**Root proteome of control seedlings of the osmotic-sensitive popcorn maize line 1877-3 [1-230 of 1153]**

Roots were taken from 7-day-old seedlings of the popcorn maize inbred line 1877-3, which is sensitive to PEG-induced osmotic stress. These seedlings were grown without PEG and serve as the unstressed reference. Proteins were measured by label-free mass spectrometry.

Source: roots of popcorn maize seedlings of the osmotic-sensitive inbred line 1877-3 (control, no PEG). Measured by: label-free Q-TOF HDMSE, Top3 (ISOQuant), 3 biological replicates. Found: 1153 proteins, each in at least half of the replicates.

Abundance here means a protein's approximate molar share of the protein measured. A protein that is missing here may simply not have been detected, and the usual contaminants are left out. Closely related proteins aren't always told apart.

| Rank | Gene | Accession | Protein | Share (ppm) |
| --- | --- | --- | --- | --- |
| 1 | ZEAMMB73_Zm00001d017271 | B4FFH8 | Adenosine kinase | 9700 |
| 2 | LOX | Q9LKL4 | Lipoxygenase | 9100 |
| 3 | COMT | Q06509 | Caffeic acid 3-O-methyltransferase | 8900 |
| 4 | ENO1 | P26301 | Enolase 1 | 8500 |
| 5 | Q08062 | Q08062 | Malate dehydrogenase, cytoplasmic | 7800 |
| 6 | FRK2 | Q6XZ78 | Fructokinase-2 | 7600 |
| 7 | LOC100282150 | C0PHR4 | Adenosylhomocysteinase | 7500 |
| 8 | ATPB | P19023 | ATP synthase subunit beta, mitochondrial | 7400 |
| 9 | BX9 | B4G072 | DIMBOA UDP-glucosyltransferase BX9 | 6800 |
| 10 | LOC100274579 | B4G0K4 | Phosphoglycerate kinase | 6700 |
| 11 | LOC100284287 | B6TS22 | O-methyltransferase ZRP4 | 6500 |
| 12 | LOC542333 | A0A804NT08 | Glyceraldehyde-3-phosphate dehydrogenase | 6300 |
| 13 | GDH1 | Q43260 | Glutamate dehydrogenase | 6200 |
| 14 | H4C7 | P62787 | Histone H4 | 6200 |
| 15 | SBP1 | O49010 | Herbicide safener binding protein | 6000 |
| 16 | LOC541942 | A0A804LS44 | 5-methyltetrahydropteroyltriglutamate--homocysteine S-methyltransferase | 6000 |
| 17 | LOC542261 | B4FAL9 | Fructose-bisphosphate aldolase | 5300 |
| 18 | LOC100273935 | B4FY73 | Germin-like protein | 5200 |
| 19 | LOC103650526 | B7ZZ42 | Heat shock 70 kDa protein 3 | 5000 |
| 20 | LOC100272932 | B4FRS8 | Germin-like protein | 4900 |
| 21 | LOC100192117 | Q29SB6 | Pathogenesis-related protein 10 | 4700 |
| 22 | LOC542414 | A0A804RED0 | 4-hydroxy-7-methoxy-3-oxo-3,4-dihydro-2H-1,4-benzoxazin-2-yl glucosidebeta-D-glucosidase | 4700 |
| 23 | FRK1 | Q6XZ79 | Fructokinase-1 | 4700 |
| 24 | ZEAMMB73_Zm00001d002899 | A0A1D6E530 | Peroxidase | 4600 |
| 25 | LOC100191561 | B4F989 | Actin-7 | 4400 |
| 26 | lox2 | A0A804N9H0 | Lipoxygenase | 4400 |
| 27 | P12863 | P12863 | Triosephosphate isomerase, cytosolic | 4400 |
| 28 | ZEAMMB73_Zm00001d049234 | K7TSD2 | Serine hydroxymethyltransferase | 4200 |
| 29 | LOC732812 | B4FFK3 | ADP-ribosylation factor | 4100 |
| 30 | ZEAMMB73_Zm00001d054044 | K7UGM3 | Catalase | 4000 |
| 31 | GST4 | P46420 | Glutathione S-transferase 4 | 4000 |
| 32 | LOC100285053 | B6U0C2 | Phenazine biosynthesis PhzC/PhzF protein | 4000 |
| 33 | UBF9 | P27923 | Ubiquitin-ribosomal protein eS31 fusion protein | 3900 |
| 34 | LOC103639924 | A0A804LQR8 | Uncharacterized protein | 3900 |
| 35 | LOC100381303 | B6SPX4 | Tubulin alpha chain | 3700 |
| 36 | PER42 | C4J6E4 | Peroxidase 42 | 3700 |
| 37 | ATPA | P05494 | ATP synthase subunit alpha, mitochondrial | 3700 |
| 38 | LOC541714 | B8A1R8 | 5-methyltetrahydropteroyltriglutamate--homocysteine S-methyltransferase | 3600 |
| 39 | ANT2 | P12857 | ADP,ATP carrier protein 2, mitochondrial | 3600 |
| 40 | LOC100273659 | B4FWU6 | Glutathione reductase | 3600 |
| 41 | PRO4 | O22655 | Profilin-4 | 3600 |
| 42 | LOC100191846 | B4FAD9 | UTP--glucose-1-phosphate uridylyltransferase | 3500 |
| 43 | LOC100286306 | A0A804R4K2 | Vacuolar proton pump subunit B | 3500 |
| 44 | ZEAMMB73_Zm00001d018370 | A0A1D6HN61 | Leucine aminopeptidase 2 chloroplastic | 3500 |
| 45 | UPTG | P80607 | Probable UDP-arabinopyranose mutase 1 | 3400 |
| 46 | EF1-A | O50018 | Elongation factor 1-alpha | 3400 |
| 47 | LOC100279549 | B6T9P0 | UDP-glucose 6-dehydrogenase | 3400 |
| 48 | LOC103644298 | A0A1D6LAW0 | Elongation factor 2 | 3400 |
| 49 | LOC100286091 | B4G080 | Caffeoyl-CoA O-methyltransferase 1 | 3300 |
| 50 | ZEAMMB73_Zm00001d012675 | B6SKA0 | glutathione transferase | 3300 |
| 51 | PAL1 | Q8VXG7 | Phenylalanine/tyrosine ammonia-lyase | 3200 |
| 52 | ZEAMMB73_Zm00001d009638 | A0A1D6FKV6 | Ketol-acid reductoisomerase | 3200 |
| 53 | ZEAMMB73_Zm00001d030373 | C0HGV5 | phosphopyruvate hydratase | 3200 |
| 54 | Q9SE94 | Q9SE94 | Methylenetetrahydrofolate reductase (NADH) 1 | 3100 |
| 55 | LOC100191390 | B4F8M8 | beta-glucosidase | 3100 |
| 56 | LOC541700 | A0A804PSB8 | 6-phosphogluconate dehydrogenase_ decarboxylating | 3100 |
| 57 | LOC100274379 | A0A804LJK4 | Hydroxyproline-rich glycoprotein family protein | 3100 |
| 58 | LOC100383654 | C0PI43 | Soluble epoxide hydrolase | 3100 |
| 59 | LOC100216599 | A0A1D6PUK8 | Aconitate hydratase | 3100 |
| 60 | LOC103647533 | A0A1D6ES19 | Heat shock protein 90-2 | 3000 |
| 61 | cl2-1 | Q84TL7 | Legumin-like protein | 3000 |
| 62 | LOC100283536 | C0PDB6 | HXXXD-type acyl-transferase family protein | 3000 |
| 63 | LOC542247 | C0P6F8 | Sucrose synthase | 3000 |
| 64 | SH-1 | P04712 | Sucrose synthase 1 | 3000 |
| 65 | LOC100194344 | A0A804PXM9 | Large ribosomal subunit protein uL15/eL18 domain-containing protein | 2900 |
| 66 | GLN4 | P38561 | Glutamine synthetase root isozyme 3 | 2900 |
| 67 | LOC103627222 | B4FZZ2 | Peptidyl-prolyl cis-trans isomerase | 2900 |
| 68 | ZEAMMB73_Zm00001d008377 | K7UXK5 | Putative alcohol dehydrogenase superfamily protein | 2900 |
| 69 | LOC100194034 | B4FH68 | Peroxidase | 2900 |
| 70 | LOC100286036 | A0A804NE51 | Malic enzyme | 2900 |
| 71 | ZEAMMB73_Zm00001d040084 | A0A1D6MN18 | Fructose-bisphosphate aldolase | 2900 |
| 72 | LOC732806 | A0A1D6NYF1 | Restorer of fertility2 | 2900 |
| 73 | P49087 | P49087 | V-type proton ATPase catalytic subunit A | 2900 |
| 74 | B4FRC6 | B4FRC6 | Peptidase A1 domain-containing protein | 2800 |
| 75 | LOC542341 | C0PCV2 | 40S ribosomal protein S8 | 2800 |
| 76 | A0A804MZV7 | A0A804MZV7 | Histone H2B | 2600 |
| 77 | A0A804QKB1 | A0A804QKB1 | Triosephosphate isomerase_ cytosolic | 2600 |
| 78 | Q7SIC9 | Q7SIC9 | Transketolase, chloroplastic | 2600 |
| 79 | LOC100272648 | A0A804QVR5 | Elongation factor 2 | 2600 |
| 80 | LOC100382880 | A0A1D6GQ42 | Cell division cycle protein 48 | 2500 |
| 81 | LOC541699 | A0A1D6N1Z8 | 6-phosphogluconate dehydrogenase_ decarboxylating | 2500 |
| 82 | LOC100285887 | B6U9S6 | L-ascorbate peroxidase | 2500 |
| 83 | LOC100192516 | B4FBM9 | 60S ribosomal protein L3-1 | 2500 |
| 84 | LOC103635086 | A0A804UFY0 | ATP citrate synthase | 2500 |
| 85 | Bx8 | Q8W2B7 | DIMBOA UDP-glucosyltransferase BX8 | 2500 |
| 86 | ZEAMMB73_Zm00001d028282 | A0A096PQR7 | Cytochrome P450 CYP74A19 | 2400 |
| 87 | LOC100277743 | A0A804QSF7 | Fungal lipase-like domain-containing protein | 2400 |
| 88 | LOC100383880 | C0PJQ8 | NADP-dependent oxidoreductase domain-containing protein | 2400 |
| 89 | PHYT | Q9ZRQ5 | Phytase | 2400 |
| 90 | LOC100282430 | B4FL64 | Ribosomal protein L19 | 2400 |
| 91 | LOC100283284 | K7TP58 | Cysteine protease 1 | 2400 |
| 92 | GRF1 | P49106 | 14-3-3-like protein GF14-6 | 2400 |
| 93 | ZEAMMB73_Zm00001d026649 | A0A1D6JIH7 | 4-coumarate--CoA ligase | 2300 |
| 94 | LOC100273454 | B4FVN5 | cinnamyl-alcohol dehydrogenase | 2300 |
| 95 | LOC542525 | B4G1T3 | chitinase | 2300 |
| 96 | LOC100382120 | C0P4M0 | monodehydroascorbate reductase (NADH) | 2300 |
| 97 | lox3 | Q8W0V2 | Lipoxygenase | 2300 |
| 98 | ZEAMMB73_Zm00001d022277 | A0A1D6IKV5 | TolB protein-related | 2300 |
| 99 | LOC103653801 | A0A804NTK3 | Adenosine kinase | 2300 |
| 100 | LOC542417 | B4F946 | Tubulin beta chain | 2200 |
| 101 | ZEAMMB73_Zm00001d042282 | C0PC61 | Aldolase-type TIM barrel family protein | 2200 |
| 102 | LOC100282324 | K7VC35 | S-adenosylmethionine synthase | 2200 |
| 103 | LOC541705 | A0A804LU84 | Pyruvate dehydrogenase E1 component subunit beta | 2200 |
| 104 | LOC542479 | A0A804PH25 | phosphoenolpyruvate carboxylase | 2200 |
| 105 | LOC100191681 | B4F9R4 | 60S ribosomal protein L2 | 2200 |
| 106 | ZEAMMB73_Zm00001d036480 | A0A1D6LNL6 | RNA helicase | 2200 |
| 107 | TUBB7 | Q41784 | Tubulin beta-7 chain | 2200 |
| 108 | A0A804M720 | A0A804M720 | Mevalonate kinase | 2100 |
| 109 | LOC100274554 | A0A804LY71 | Alpha-galactosidase | 2100 |
| 110 | LOC100192768 | B4FNN8 | Soluble epoxide hydrolase | 2100 |
| 111 | HSP90-2 | C3UZ63 | HSP protein | 2100 |
| 112 | ZEAMMB73_Zm00001d012607 | B4FWD0 | NAD(P)H dehydrogenase (quinone) | 2100 |
| 113 | LOC100280585 | B6SJ21 | Guanine nucleotide-binding protein beta subunit-like protein | 2100 |
| 114 | LOC100501585 | C4J4E4 | monodehydroascorbate reductase (NADH) | 2100 |
| 115 | LOC100284349 | A0A804QBW5 | Ribosomal protein L15 | 2100 |
| 116 | LOC100283929 | B4FSG4 | Jasmonate-induced protein | 2100 |
| 117 | LOC542438 | B8A377 | Cysteine synthase | 2100 |
| 118 | RP-P0 | O24573 | Large ribosomal subunit protein uL10 | 2100 |
| 119 | LOC732808 | A0A804PDW7 | Luminal-binding protein 5 | 2100 |
| 120 | P93804 | P93804 | Phosphoglucomutase, cytoplasmic 1 | 2100 |
| 121 | CPN60I | P29185 | Chaperonin CPN60-1, mitochondrial | 2000 |
| 122 | LOC103650330 | A0A1D6MUQ1 | Beta-glucosidase 17 | 2000 |
| 123 | LOC100191614 | B4F9G8 | Pyruvate kinase | 2000 |
| 124 | PIP2-2 | Q9ATM8 | Aquaporin PIP2-2 | 2000 |
| 125 | ZEAMMB73_Zm00001d037573 | A0A1D6LZ57 | USP family protein | 2000 |
| 126 | ndpk1 | B4FK49 | Nucleoside diphosphate kinase 1 | 2000 |
| 127 | SODCC.3 | P23345 | Superoxide dismutase [Cu-Zn] 4A | 2000 |
| 128 | LOC542298 | B4FPT8 | 60S ribosomal protein L10-3 | 2000 |
| 129 | LOC100273396 | A0A1D6N6H1 | Actin-7 | 1900 |
| 130 | LOC100281040 | A0A804RJL5 | Aconitate hydratase | 1900 |
| 131 | LOC100273341 | B4FUS2 | Ribosomal protein S18 | 1900 |
| 132 | LOC100383885 | C0PJR9 | Putative alcohol dehydrogenase superfamily protein | 1900 |
| 133 | LOC100282843 | A0A804NG48 | GTP-binding nuclear protein | 1900 |
| 134 | LOC541617 | A0A804U9A8 | Mitochondrial phosphate carrier protein 3_ mitochondrial | 1900 |
| 135 | TUBB8 | Q41785 | Tubulin beta-8 chain | 1900 |
| 136 | LOC100273402 | B4FVA1 | MD-2-related lipid-recognition domain-containing protein | 1900 |
| 137 | LOC100284697 | A0A804PEW7 | RNA helicase | 1800 |
| 138 | LOC103635498 | K7UUB7 | Elongation factor 1-alpha | 1800 |
| 139 | LOC100285257 | B4FQD7 | 60S ribosomal protein L27a-2 | 1800 |
| 140 | LOC100284080 | A0A804QY51 | Transaldolase | 1800 |
| 141 | ZEAMMB73_Zm00001d022421 | B4FUK7 | Hydroxyproline-rich glycoprotein family protein | 1800 |
| 142 | LOC542115 | C0PK05 | Lactoylglutathione lyase | 1800 |
| 143 | CCP2 | Q10717 | Cysteine proteinase 2 | 1800 |
| 144 | LOC541919 | B7ZX31 | pyruvate decarboxylase | 1800 |
| 145 | LOC542617 | Q9ZQX9 | 40S ribosomal protein S27 | 1800 |
| 146 | LOC542537 | A0A804QG49 | Eukaryotic translation initiation factor 5A | 1800 |
| 147 | LOC103626681 | A0A804PFG1 | V-type proton ATPase catalytic subunit A | 1800 |
| 148 | LOC100277287 | A0A804MHD1 | 2_3-dimethylmalate lyase | 1700 |
| 149 | LOC542578 | B8A306 | phosphoglycerate mutase (2_3-diphosphoglycerate-independent) | 1700 |
| 150 | BX7 | B1P123 | TRIBOA-glucoside O-methyltransferase BX7 | 1700 |
| 151 | LOC100283469 | B4FIT7 | 3-hydroxyisobutyryl-CoA hydrolase | 1700 |
| 152 | LOC100273311 | A0A804ND31 | Aspartate aminotransferase | 1700 |
| 153 | LOC103634525 | A0A1D6JZU3 | Pathogenesis-related protein 10 | 1700 |
| 154 | A0A804P6Y3 | A0A804P6Y3 | Low-specificity L-threonine aldolase 1 | 1700 |
| 155 | aoc | Q6RW09 | allene-oxide cyclase | 1700 |
| 156 | P93805 | P93805 | Phosphoglucomutase, cytoplasmic 2 | 1600 |
| 157 | LOC103650892 | A0A1D6N4X2 | 60S ribosomal protein L5-1 homolog a | 1600 |
| 158 | A0A804MZR1 | A0A804MZR1 | phosphoglycerate mutase (2_3-diphosphoglycerate-independent) | 1600 |
| 159 | LOC100274311 | B4G066 | methylmalonate-semialdehyde dehydrogenase (CoA acylating) | 1600 |
| 160 | LOC100286074 | B6T1D8 | 60S ribosomal protein L18a | 1600 |
| 161 | LOC100284817 | B4FRI1 | Phosphoserine aminotransferase | 1600 |
| 162 | LOC100191838 | B4FAD1 | S-adenosylmethionine synthase | 1600 |
| 163 | LOC100272913 | B4FWP0 | Fructose-bisphosphate aldolase | 1600 |
| 164 | ZEAMMB73_Zm00001d018633 | B4FRZ2 | pyridoxal 5'-phosphate synthase (glutamine hydrolyzing) | 1500 |
| 165 | LOC100216609 | B4FIV0 | Succinate--CoA ligase | 1500 |
| 166 | LOC542166 | B4FQP4 | 4-coumarate--CoA ligase | 1500 |
| 167 | LOC100191806 | B4FRJ3 | Proteasome subunit beta | 1500 |
| 168 | LOC100282489 | A0A804QWE0 | Alternative NAD(P)H-ubiquinone oxidoreductase C1_ chloroplastic/mitochondrial | 1500 |
| 169 | LOC100274264 | B4FZU8 | Malate dehydrogenase | 1500 |
| 170 | LOC100274318 | A0A804PYV6 | Mitochondrial dicarboxylate/tricarboxylate transporter DTC | 1500 |
| 171 | LOC100193878 | A0A1D6FNK4 | 60S ribosomal protein L11-1 | 1500 |
| 172 | LOC100193519 | A0A804NPM7 | Enoyl-[acyl-carrier-protein] reductase | 1500 |
| 173 | LOC100281592 | A0A1D6I644 | Glucose-6-phosphate isomerase | 1500 |
| 174 | LOC542718 | B4FQW6 | Glyceraldehyde-3-phosphate dehydrogenase | 1400 |
| 175 | ZEAMMB73_Zm00001d021770 | A0A1D6IFA0 | Peroxisomal isocitrate dehydrogenase | 1400 |
| 176 | PIP2-4 | Q9ATM6 | Aquaporin PIP2-4 | 1400 |
| 177 | A0A804MJF9 | A0A804MJF9 | O-methyltransferase ZRP4 | 1400 |
| 178 | LOC100216946 | B4FKM1 | Guanine nucleotide-binding protein beta subunit-like protein | 1400 |
| 179 | LOC100283637 | A0A804R8X8 | 26S proteasome regulatory subunit RPN10 | 1400 |
| 180 | LOC100282717 | A0A804LFM1 | Small ribosomal subunit protein eS1 | 1400 |
| 181 | LOC100279567 | B6T4R2 | NAD(P)H dehydrogenase (quinone) | 1400 |
| 182 | LOC100283310 | C0PK59 | 60S ribosomal protein L11 | 1400 |
| 183 | LOC100191888 | B4FAJ4 | 2-hydroxyacyl-CoA lyase | 1400 |
| 184 | LOC100193804 | B4FGC8 | 40S ribosomal protein S12 | 1400 |
| 185 | LOC103645840 | A0A1D6DW07 | D-3-phosphoglycerate dehydrogenase | 1400 |
| 186 | ZEAMMB73_Zm00001d003016 | A0A1D6E5Z0 | Phenylalanine ammonia-lyase | 1400 |
| 187 | LOC100856929 | C0PHL8 | Co-chaperone protein p23 | 1400 |
| 188 | ZEAMMB73_Zm00001d009594 | A0A1D6FKF7 | Aspartic proteinase A1 | 1400 |
| 189 | A0A804M883 | A0A804M883 | Pyruvate kinase | 1400 |
| 190 | ZEAMMB73_Zm00001d035201 | B4FNM4 | 60S acidic ribosomal protein P0 | 1300 |
| 191 | ZEAMMB73_Zm00001d029457 | A0A1D6K5D2 | protein-disulfide reductase | 1300 |
| 192 | LOC100285211 | B4FX25 | UDP-arabinopyranose mutase | 1300 |
| 193 | LOC100282063 | B7ZZ04 | Dirigent protein | 1300 |
| 194 | PCNA | Q43266 | Proliferating cell nuclear antigen | 1300 |
| 195 | LOC542641 | B4FJ27 | 40S ribosomal protein S24 | 1300 |
| 196 | LOC100282706 | B6TAJ3 | Proteasome subunit alpha type | 1300 |
| 197 | LOC100282948 | B6TD54 | ATP citrate synthase | 1300 |
| 198 | RPS4 | O22424 | Small ribosomal subunit protein eS4 | 1300 |
| 199 | ZEAMMB73_Zm00001d023215 | K7UB16 | Agmatine coumaroyltransferase | 1300 |
| 200 | ZEAMMB73_Zm00001d022457 | A0A1D6IMZ9 | Peroxidase | 1300 |
| 201 | LOC100284721 | B4G1P9 | 3-N-debenzoyl-2-deoxytaxol N-benzoyltransferase | 1300 |
| 202 | LOC100501536 | C4J410 | Heat shock 70 kDa protein | 1300 |
| 203 | LOC100304277 | A0A804LD80 | Aconitate hydratase | 1300 |
| 204 | LOC100272911 | K7VJF3 | Heat shock 70 kDa protein 5 | 1300 |
| 205 | LOC542464 | A0A804MCY5 | Peroxidase | 1300 |
| 206 | LOC100283655 | C0HFM4 | 60S ribosomal protein L13a-1 | 1300 |
| 207 | LOC100283716 | B6TKY3 | T-complex protein 1 subunit alpha | 1300 |
| 208 | LOC100191841 | B4FAD4 | Isocitrate dehydrogenase | 1300 |
| 209 | LOC542363 | A0A804M3I9 | Alcohol dehydrogenase 1 | 1300 |
| 210 | LOC100272371 | A0A804Q317 | Isocitrate dehydrogenase | 1300 |
| 211 | BMY1 | P55005 | Beta-amylase | 1300 |
| 212 | LOC100281701 | B6SXW8 | RuBisCO large subunit-binding protein subunit alpha | 1300 |
| 213 | LOC101027208 | A0A1D6LY85 | H(+)-exporting diphosphatase | 1300 |
| 214 | LOC542052 | K7TX67 | Plasma membrane ATPase | 1300 |
| 215 | BIPE3 | O24581 | Luminal-binding protein 3 | 1300 |
| 216 | LOC100282847 | B7ZYX8 | UDP-glucose 6-dehydrogenase | 1300 |
| 217 | ZEAMMB73_Zm00001d046184 | K7VH58 | Peroxidase | 1200 |
| 218 | LOC100284862 | K7UQT7 | Putative elongation factor 1-gamma 2 | 1200 |
| 219 | ZEAMMB73_Zm00001d047893 | K7VNE0 | phosphoenolpyruvate carboxykinase (ATP) | 1200 |
| 220 | LOC103650140 | A0A1D6MSE3 | Dihydrolipoyl dehydrogenase | 1200 |
| 221 | LOC100283201 | A0A804NCD4 | NAD(P)H dehydrogenase (quinone) | 1200 |
| 222 | LOC100272368 | A0A1D6I6T8 | Heat shock protein 90-2 | 1200 |
| 223 | ZEAMMB73_Zm00001d053308 | A0A1D6QNT3 | Uncharacterized protein | 1200 |
| 224 | CAD | O24562 | Probable cinnamyl alcohol dehydrogenase | 1200 |
| 225 | LOC100273121 | B4FBF2 | Carboxypeptidase | 1200 |
| 226 | LOC100284808 | B6SIA2 | 40S ribosomal protein S26 | 1200 |
| 227 | A0A804QJX5 | A0A804QJX5 | 3-hydroxyacyl-CoA dehydrogenase | 1200 |
| 228 | ZEAMMB73_Zm00001d030895 | B4FS03 | adenine phosphoribosyltransferase | 1200 |
| 229 | IRL | P52580 | Isoflavone reductase homolog IRL | 1200 |
| 230 | LOC100281700 | A0A804P187 | Aldehyde dehydrogenase | 1200 |

Adenosine kinase, lipoxygenase, caffeic acid O-methyltransferase and glycolytic enzymes lead the list. Phenylpropanoid enzymes and redox enzymes also appear among the abundant proteins. The phenylpropanoid enzymes include caffeoyl-CoA O-methyltransferase and phenylalanine ammonia-lyase, and the redox enzymes include catalase, peroxidases, glutathione transferases and glutathione reductase.